== Myxococcus xanthus MXAN_0935 – Response regulator [Q1DDS7] ==

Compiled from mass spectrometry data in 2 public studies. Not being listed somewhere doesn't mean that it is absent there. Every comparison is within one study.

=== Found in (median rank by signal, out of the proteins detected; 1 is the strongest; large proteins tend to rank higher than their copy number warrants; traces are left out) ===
- cultured cells — no. 2600 of 4500 (2 studies, 2400 to 2700)

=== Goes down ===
- mitomycin C (5 h) vs untreated, in exponentially growing suspension cultures of Myxococcus xanthus DK1622 in CTT medium: 1.8× (n=4)
- ddiA deletion vs wild type, both treated with mitomycin C for 5 h, in exponentially growing suspension cultures of Myxococcus xanthus DK1622 in CTT medium: 1.6× (n=4)